# Femoral diaphysis proteins of mice in microgravity versus artificial 1 g aboard the International Space Station

C57BL/6J mice spent a mission in the Japanese Kibo module of the International Space Station. Some were housed in microgravity and others on an onboard centrifuge that recreated Earth gravity, so both groups shared launch, flight and landing. Microgravity leads to bone loss. Proteins from the femoral shaft were compared between the two groups by data-independent acquisition mass spectrometry.

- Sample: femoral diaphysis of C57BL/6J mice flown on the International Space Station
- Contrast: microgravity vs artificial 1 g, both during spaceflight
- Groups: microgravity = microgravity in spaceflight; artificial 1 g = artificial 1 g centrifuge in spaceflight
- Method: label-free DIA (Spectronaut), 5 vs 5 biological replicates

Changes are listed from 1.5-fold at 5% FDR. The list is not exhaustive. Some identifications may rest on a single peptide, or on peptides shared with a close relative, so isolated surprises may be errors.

Of 1210 proteins tested, 46 were higher and 16 lower in “microgravity” than in “artificial 1 g”.

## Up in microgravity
- Spock2 — 13-fold, 5/5 agree, q=0.04
- Hspa4 — 10-fold, 5/5 agree, q=0.01
- F9 — 8.2-fold, 5/5 agree, q=0.03
- Gpc1 — 6.4-fold, 5/5 agree, q=0.03
- Myh9 — 6.3-fold, 4/4 agree, q=0.04
- Lzic — 6-fold, 3/3 agree, q=0.04
- Mgp — 5.8-fold, 5/5 agree, q=0.03
- F7 — 5.3-fold, 5/5 agree, q=0.04
- Tpm4 — 5.2-fold, 5/5 agree, q=0.01
- Dnajc3 — 5-fold, 5/5 agree, q=0.04
- Tpm3 — 5-fold, 5/5 agree, q=0.03
- Dmp1 — 5-fold, 5/5 agree, q=0.05
- Glg1 — 4.7-fold, 5/5 agree, q=0.04
- Vtn — 4.4-fold, 5/5 agree, q=0.04
- Rdx — 4.3-fold, 5/5 agree, q=0.04
- Sema3d — 4.2-fold, 5/5 agree, q=0.04
- F2 — 4.1-fold, 5/5 agree, q=0.04
- Sparcl1 — 4-fold, 5/5 agree, q=0.03
- Pacsin2 — 3.8-fold, 4/4 agree, q=0.04
- Tpm1 — 3.7-fold, 5/5 agree, q=0.01
- Itgbl1 — 3.3-fold, 5/5 agree, q=0.04
- Nrp2 — 3.2-fold, 5/5 agree, q=0.04
- P4hb — 3.2-fold, 5/5 agree, q=0.03
- Serpind1 — 3-fold, 5/5 agree, q=0.04
- Vcan — 2.8-fold, 5/5 agree, q=0.04
- Igfals — 2.6-fold, 5/5 agree, q=0.04
- Stc2 — 2.6-fold, 5/5 agree, q=0.05
- Fgb — 2.6-fold, 5/5 agree, q=0.05
- Hspa5 — 2.5-fold, 5/5 agree, q=0.03
- Col15a1 — 2.5-fold, 5/5 agree, q=0.04
- Cfb — 2.5-fold, 5/5 agree, q=0.04
- Nucb2 — 2.4-fold, 5/5 agree, q=0.01
- Spon1 — 2.3-fold, 5/5 agree, q=0.04
- Kazald1 — 2.3-fold, 5/5 agree, q=0.04
- Ralb — 2.3-fold, 5/5 agree, q=0.04
- Habp2 — 2.2-fold, 5/5 agree, q=0.03
- F13b — 2.2-fold, 5/5 agree, q=0.04
- Rcn1 — 2.1-fold, 5/5 agree, q=0.03
- Calu — 2-fold, 5/5 agree, q=0.04
- Sfrp2 — 2-fold, 5/5 agree, q=0.04
- Pdia3 — 2-fold, 5/5 agree, q=0.04
- Cd248 — 2-fold, 5/5 agree, q=0.05
- Clic4 — 1.9-fold, 5/5 agree, q=0.04
- Cp — 1.9-fold, 5/5 agree, q=0.04
- Srpx — 1.8-fold, 5/5 agree, q=0.04
- Etf1 — 1.7-fold, 5/5 agree, q=0.04

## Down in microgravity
- Ahsp — 6.5-fold, 5/5 agree, q=0.05
- Fkbp9 — 4.7-fold, 5/5 agree, q=0.04
- Prorsd1 — 3.3-fold, 5/5 agree, q=0.04
- Nme1 — 2.8-fold, 5/5 agree, q=0.05
- Lyz2 — 2.6-fold, 5/5 agree, q=0.04
- Pcmt1 — 2.6-fold, 5/5 agree, q=0.03
- Acyp1 — 2.2-fold, 3/3 agree, q=0.05
- Dpy30 — 2.1-fold, 5/5 agree, q=0.04
- Zyx — 2-fold, 4/4 agree, q=0.04
- Cstb — 2-fold, 5/5 agree, q=0.03
- S100a13 — 1.9-fold, 5/5 agree, q=0.04
- Dynll1 — 1.9-fold, 5/5 agree, q=0.04
- Rad23b — 1.8-fold, 5/5 agree, q=0.04
- Pcbp2 — 1.8-fold, 4/4 agree, q=0.04
- S100a8 — 1.7-fold, 5/5 agree, q=0.04
- Cox7a2 — 1.5-fold, 5/5 agree, q=0.04

Several vitamin K-dependent Gla proteins are higher in microgravity: prothrombin, factors VII and IX, and matrix Gla protein. So are ER folding chaperones (BiP, protein disulfide-isomerase, DNAJC3, calumenin) and several tropomyosins. Lower levels of the erythroid protein Ahsp and of myeloid lysozyme and S100-A8 may reflect altered marrow cell content rather than bone cells, because the diaphysis contains marrow and blood.